## Arabidopsis thaliana SKL2 (Probable inactive shikimate kinase like 2, chloroplastic)

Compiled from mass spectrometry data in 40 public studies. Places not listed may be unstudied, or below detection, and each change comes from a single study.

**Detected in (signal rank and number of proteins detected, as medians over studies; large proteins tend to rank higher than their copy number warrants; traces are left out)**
seedling: rank 1500 of 4100 (18 studies, middle half 1100 to 1900)
seedling (Arabidopsis thaliana with Actinacidiphila bryophytorum): rank 1300 of 2400 (1 study)
seedling (Arabidopsis thaliana with Actinacidiphila cocklensis): rank 1400 of 2400 (1 study)
leaf: rank 1600 of 3100 (8 studies, middle half 1000 to 1800)
shoot: rank 2000 of 4400 (5 studies, 1400 to 2100)
whole plant: rank 2100 of 4600 (4 studies, 1800 to 3400)
rosette: rank 2100 of 3800 (3 studies, 1200 to 2800)
leaf epidermis (Arabidopsis thaliana with Fusarium graminearum): rank 2100 of 3600 (1 study)
cell suspension culture: rank 3400 of 4800 (1 study)

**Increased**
leaves of 5-week-old Arabidopsis thaliana Col-0 plants; 8 h high light vs normal light: 1.9× (n=4)
seedlings of Arabidopsis thaliana Col-0; clpc1 mutant vs wild type: 1.9× (n=3)
seedlings of Arabidopsis thaliana Col-0; gun1-101 clpc1 double mutant (20 days) vs wild type (11 days): 1.7× (n=3)
whole seedlings of Arabidopsis thaliana Col-0 grown 3 days in the dark; 24 h white light vs 0 h (etiolated): 1.8× (n=3)
whole seedlings of Arabidopsis thaliana Col-0 grown 3 days in the dark; 48 h white light vs 0 h (etiolated): 2× (n=3)
whole seedlings of Arabidopsis thaliana Col-0 grown 3 days in the dark; 72 h white light vs 0 h (etiolated): 2.2× (n=3)
whole seedlings of Arabidopsis thaliana Col-0 grown 3 days in the dark; 96 h white light vs 0 h (etiolated): 2.5× (n=3)
axenic Arabidopsis thaliana seedlings grown in vitro for 24 days; chs5 mutant vs Col-0 wild type, both mock-inoculated: 1.6× (n=3)
Arabidopsis thaliana cell suspension cultures; light-grown vs dark-grown: 1.8× (n=4)

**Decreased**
rosette leaves of hydroponically grown Arabidopsis thaliana Col-0 plants; iron deficiency vs control: 1.5× (n=4)
leaves of 28-day-old Arabidopsis thaliana plants; pNHP2 line vs wild type: 1.6× (n=3)
seedlings of Arabidopsis thaliana Col-0; 150 mM NaCl for 2 days vs untreated, in Col-0: 1.9× (n=3)
6-day-old Arabidopsis thaliana Col-0 seedlings; lincomycin vs untreated, in Col-0: quantified only in Col-0 control (n=3)
6-day-old Arabidopsis thaliana gun1-102 mutant seedlings; lincomycin vs untreated, in gun1-102 mutant: quantified only in gun1 control (n=3)
Arabidopsis thaliana Col-0 plants; carbon starvation vs control with carbon: 1.8× (n=4)
Arabidopsis thaliana Col-0 plants; nitrogen starvation vs control with nitrogen: 3.8× (n=4)
Arabidopsis thaliana plants; carbon starvation vs control with carbon, in atg5 knockout: 3.2× (n=4)
Arabidopsis thaliana plants; nitrogen starvation vs control with nitrogen, in atg5 knockout: 10× (n=4); this study has 4 more such comparisons